**Polar metabolites in urine from inner-city school children with asthma (HILIC positive mode)**

Spot urine was collected at baseline from elementary school children with physician-diagnosed asthma who attended inner-city schools enrolled in a classroom air-cleaner and pest-management trial. The cohort includes children with poorly and with well-controlled asthma, pooled here. Samples were diluted to a common specific gravity before untargeted hydrophilic-interaction chromatography with positive-mode high-resolution mass spectrometry, which favours polar and basic compounds.

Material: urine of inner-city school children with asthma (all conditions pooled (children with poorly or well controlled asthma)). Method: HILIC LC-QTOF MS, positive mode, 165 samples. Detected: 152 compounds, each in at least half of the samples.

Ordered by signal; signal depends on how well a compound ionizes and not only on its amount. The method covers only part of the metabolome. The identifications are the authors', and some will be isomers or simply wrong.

Creatinine; Phenylacetylglutamine; 1-Methylhistidine; Histidine; Uric acid; Guanidoacetic acid; Betaine or Valine or Norvaline; Carnitine; O-Acetylcarnitine; Hypoxanthine or Deoxyinosine; 4-Hydroxybenzaldehyde; Trigonelline; Asymmetric dimethylarginine; Hippuric acid; Pyroglutamic acid.
1-Methyladenosine; Choline; Taurine; Kynurenic acid; Tyrosine; Xanthine; Paraxanthine or Theobromine or Theophylline: found in 164 of 165; N-Acetylneuraminic acid; Paraxanthine: found in 154 of 165; 3-Nitrotyrosine; Pantothenic acid; Threonine or Homoserine or Allothreonine; Glutarylcarnitine; CAR 5:0;O2; Adenosine.
Dihydrobiopterin; Pro-Gly; Citrulline; Dimethylglycine; N-Acetylputrescine; Guanidinosuccinic acid; Phenylalanine; Serine; 4-Acetamidobutanoic acid; N-alpha-Acetyllysine; Deoxycarnitine; N,N,N-Trimethyllysine; N-Acetyllysine; N6,N6,N6-Trimethyllysine; N-Acetylhexosamine.
Asparagine; 5'-Methylthioadenosine; Riboflavin; Proline; 1-Methyluric acid; 4-Pyridoxic acid; Galactitol; 4-Pyridoxic acid or Xanthurenic acid; Leucine; Xanthurenic acid; N-Acetylglucosamine: found in 162 of 165; Sarcosine; Methionine; Isoleucine or Norleucine; Aminobutyric acid.
Ectoine: found in 164 of 165; cAMP; 5-Methylcytosine; Guanine; Cytosine; Adenine; N-Acetylaspartic acid; 3-Amino-4-hydroxybenzoic acid; Sucrose; Phenol; N-Acetylasparagine; Trehalose; Aminoadipic acid; N-Acetylglutamic acid; Xanthosine.
Ureidopropionic acid; N-Acetylserine; Pipecolic acid; 3-Hydroxyanthranilic acid: found in 164 of 165; Tryptophan; Kynurenine; Biopterin; N-Acetylproline: found in 145 of 165; Pterin; Glycine; 5-Aminolevulinic acid: found in 163 of 165; Lactose; Mannosamine; Phenylethanolamine; Hexosamine.
N-Acetyltryptophan; N-Methyltryptamine: found in 135 of 165; cGMP; Glutamic acid or N-Methyl-D-aspartic acid; 1-Methylnicotinamide; Uracil; N-Acetylmethionine; Arginine; Cystine; Allantoin; Glycochenodeoxycholic acid; Nicotinamide; 3-Methylhistamine; 6-Hydroxynicotinic acid: found in 130 of 165; Hydroxykynurenine.
Galacturonic acid; N-Methylglutamic acid: found in 137 of 165; Inosine; Glycocholic acid; Succinic acid; 3-(2-Hydroxyphenyl)propionic acid; N-Acetylphenylalanine; Anserine: found in 117 of 165; Caffeine: found in 116 of 165; 2-Aminophenol: found in 160 of 165; Guanosine; Carnosine; Deoxycytidine; Lysine; 3-Methoxytyrosine: found in 145 of 165.
S-Carboxymethylcysteine; Indole-3-acetic acid; Lumichrome: found in 156 of 165; Octopamine; Cortisol; Alanine; 3-(4-Hydroxyphenyl)pyruvic acid or Caffeic acid; Epinephrine; Cytidine: found in 152 of 165; Sepiapterin: found in 153 of 165; Glucuronolactone; Thymine: found in 160 of 165; Dihydrouracil; Trimethylamine: found in 151 of 165; Cortisone.
UMP; 5-Hydroxytryptophan: found in 163 of 165; N-Acetylcysteine: found in 124 of 165; Raffinose: found in 126 of 165; Orotic acid; Cysteine: found in 83 of 165; 2-Quinolinecarboxylic acid: found in 149 of 165; 4-Aminobenzoic acid or Anthranilic acid; Methyl picolinate; CAR 12:0: found in 121 of 165; S-Adenosylhomocysteine: found in 146 of 165; 2-Hydroxypyridine: found in 88 of 165; Indole-3-acetamide: found in 102 of 165; 5-Hydroxylysine: found in 120 of 165; 2-Oxobutanoic acid.
3,4-Dihydroxybenzoic acid: found in 103 of 165; Histamine: found in 84 of 165.

Creatinine dominates, followed by phenylacetylglutamine, 1-methylhistidine, histidine and uric acid, which is the expected makeup of human urine. Diet leaves clear marks, including trigonelline from coffee or legumes, hippuric acid from plant polyphenols, and methylxanthines such as paraxanthine from caffeine or cocoa. Several names are given as alternatives because isomers such as betaine and valine could not be told apart.